# MGAL_10B089954 (Suppressor of tumorigenicity protein 13) in Mytilus galloprovincialis

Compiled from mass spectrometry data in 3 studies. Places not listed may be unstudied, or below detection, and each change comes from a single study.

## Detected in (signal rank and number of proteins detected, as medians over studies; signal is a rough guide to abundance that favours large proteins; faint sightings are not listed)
- gill | no. 340 of 3600 (1 study)
- hemocytes | no. 280 of 1100 (1 study)
- oocytes | no. 910 of 2700 (1 study)